Title: Drosophila melanogaster MSBP (LD12946p)

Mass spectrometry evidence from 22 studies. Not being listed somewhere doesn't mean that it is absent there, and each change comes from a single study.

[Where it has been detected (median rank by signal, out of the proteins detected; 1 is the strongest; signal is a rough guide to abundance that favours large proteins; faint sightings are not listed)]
- whole body — no. 570 of 3100 (3 studies, 390 to 880)
- S2R+ cells — no. 740 of 4200 (1 study)
- head — no. 940 of 5300 (3 studies, 700 to 1600)
- flight muscle — no. 640 of 2200 (1 study)
- prepupa — no. 1300 of 6900 (1 study)
- female reproductive tract — no. 700 of 1700 (1 study)
- midgut — no. 720 of 1400 (3 studies, 540 to 970)
- male accessory gland — no. 780 of 1500 (1 study)
- testis — no. 1600 of 5700 (1 study)
- larva — no. 1600 of 5100 (2 studies, 820 to 2300)

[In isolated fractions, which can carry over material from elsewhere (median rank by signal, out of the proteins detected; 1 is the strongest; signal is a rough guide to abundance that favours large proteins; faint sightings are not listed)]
- S2 cells, lipid droplets — no. 210 of 4100 (1 study)
- L2-4 cells, final pellet — no. 630 of 3300 (1 study)
- L2-4 cells, membranes — no. 690 of 3900 (1 study)
- L2-4 cells, soluble nuclear extract — no. 1000 of 3800 (1 study)

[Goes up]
- P. entomophila infection (16 h) vs uninfected — dissected guts of adult female Drosophila melanogaster — 2-fold (n=5)
- salm knockdown vs wild type — indirect flight muscles of adult Drosophila melanogaster — 1.7-fold (n=2)

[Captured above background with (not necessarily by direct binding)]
- Golgi Mgat2-TurboID vs cytosolic V5-TurboID labeling — NeutrAvidin pull-downs of biotinylated proteins from fat body of Drosophila melanogaster larvae 6 h after wing imaginal disc ablation — 18-fold (n=3)
- ER BirA*G3-ER vs cytosolic V5-TurboID labeling — NeutrAvidin pull-downs of biotinylated proteins from fat body of Drosophila melanogaster larvae 6 h after wing imaginal disc ablation — 53-fold (n=3)
- Golgi Mgat2-TurboID vs cytosolic V5-TurboID labeling — NeutrAvidin pull-downs of biotinylated proteins from fat body of Drosophila melanogaster larvae 0 h after wing imaginal disc ablation — 30-fold (n=3)
- ER BirA*G3-ER vs cytosolic V5-TurboID labeling — NeutrAvidin pull-downs of biotinylated proteins from fat body of Drosophila melanogaster larvae 0 h after wing imaginal disc ablation — 68-fold (n=3); this study has 4 more such comparisons
- active TurboID-Rab2 Q65L vs inactive TurboID-Rab2 S20N — streptavidin pull-downs of biotinylated proteins from flies with pan-neuronal expression of TurboID-Rab2 — 4.5-fold (n=4)
- detour:GFP pull-down vs GFP alone — anti-GFP pull-downs from Drosophila S2 cells vs anti-GFP pull-downs from Drosophila S2 cells expressing GFP — quantified only in detour:GFP (n=3)
- dSTING-MiniTurbo pull-down vs EGFP control — streptavidin pull-downs of biotinylated proteins from Drosophila S2 cells — 8.5-fold (n=6)

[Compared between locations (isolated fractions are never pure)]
- jump muscle vs flight muscle — Drosophila melanogaster — 1.7-fold higher (n=2)